# TG 18:1_40:2

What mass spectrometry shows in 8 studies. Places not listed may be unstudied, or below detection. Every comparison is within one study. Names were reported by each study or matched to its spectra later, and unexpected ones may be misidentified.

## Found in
- blood plasma (Homo sapiens): 2 studies
- liver (Mus musculus): 2 studies
- MCF-7 cells (Homo sapiens): 1 study
- T-47D cells (Homo sapiens): 1 study
- A549 cells (Homo sapiens): 1 study
- bone marrow-derived macrophages (Mus musculus): 1 study
- liver tumor (Mus musculus): 1 study

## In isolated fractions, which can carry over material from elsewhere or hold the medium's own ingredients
- SH-SY5Y cells, endolysosomes (Homo sapiens): 1 study

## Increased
- bone marrow-derived macrophages from male C57BL/6J mice | acetylated LDL preload vs untreated | 6.3× (n=4)
- bone marrow-derived macrophages from male C57BL/6J mice | TLR2 ligand (48 h) vs untreated | 1.6× (n=4)
- bone marrow-derived macrophages from male C57BL/6J mice | TLR3 ligand (48 h) vs untreated | 26× (n=4)
- bone marrow-derived macrophages from male C57BL/6J mice | TLR4 ligand (48 h) vs untreated | 35× (n=4); this study has 7 more such comparisons
- bone marrow-derived macrophages differentiated in culture from C57BL/6J mice | TLR2 ligand (24 h) vs untreated | 1.7× (n=4)
- bone marrow-derived macrophages differentiated in culture from C57BL/6J mice | TLR3 ligand (24 h) vs untreated | 5.1× (n=4)
- bone marrow-derived macrophages differentiated in culture from C57BL/6J mice | TLR4 ligand (24 h) vs untreated | 3.6× (n=4)
- bone marrow-derived macrophages differentiated in culture from C57BL/6J mice | TLR2 ligand (48 h) vs untreated | 2.1× (n=4); this study has 4 more such comparisons
- bone marrow-derived macrophages from C57BL/6J mice | TLR2 ligand (48 h) vs untreated | 3× (n=4)
- bone marrow-derived macrophages from C57BL/6J mice | TLR3 ligand (48 h) vs untreated | 41× (n=4)
- bone marrow-derived macrophages from C57BL/6J mice | TLR4 ligand (48 h) vs untreated | 13× (n=4)
- bone marrow-derived macrophages from C57BL/6J mice | TLR7 ligand (48 h) vs untreated | 10× (n=4); this study has 2 more such comparisons
- bone marrow-derived macrophages from C57BL/6J mice, wild-type | interferon-gamma vs untreated | 2.6× (n=4)
- bone marrow-derived macrophages from C57BL/6J mice, wild-type | TLR3 ligand vs untreated | 11× (n=4)
- bone marrow-derived macrophages from C57BL/6J mice, wild-type | TLR4 ligand vs untreated | 4× (n=4)
- bone marrow-derived macrophages from C57BL/6J mice, wild-type | TLR4 ligand plus interferon-gamma vs untreated | 6.2× (n=4); this study has 4 more such comparisons
- liver of adult male C57BL/6N mice | high fat diet vs control diet, both PBS injected | 9.1× (n=4)
- human MCF-7 breast cancer cells | palbociclib (200 nM, 7 days) vs DMSO | 2× (n=4)
- human MCF-7 breast cancer cells | giredestrant plus palbociclib (7 days) vs DMSO | 2.4× (n=4)

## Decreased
- human MCF-7 breast cancer cells | giredestrant (14 days) vs DMSO | 2× (n=4)
- human T-47D breast cancer cells | giredestrant (1 nM, 7 days) vs DMSO | 2.8× (n=4)
- human T-47D breast cancer cells | palbociclib (200 nM, 7 days) vs DMSO | 1.6× (n=4)
- human T-47D breast cancer cells | giredestrant plus palbociclib (7 days) vs DMSO | 6.4× (n=4)